== Os07g0438500 protein (Os07g0438500) in Oryza sativa [Q0D6U7] ==

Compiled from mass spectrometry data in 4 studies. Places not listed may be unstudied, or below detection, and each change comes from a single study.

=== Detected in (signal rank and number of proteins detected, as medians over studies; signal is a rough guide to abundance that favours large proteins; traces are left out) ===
seedling	rank 2100 of 4200 (1 study)
leaf	rank 3300 of 7000 (2 studies, 3200 to 3400)
shoot (Oryza sativa with Rhizoctonia solani)	rank 2700 of 4300 (1 study)
shoot	rank 2900 of 4300 (1 study)

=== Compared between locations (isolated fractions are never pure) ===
seed vs leaf, in Oryza sativa: 2.5-fold lower (n=3)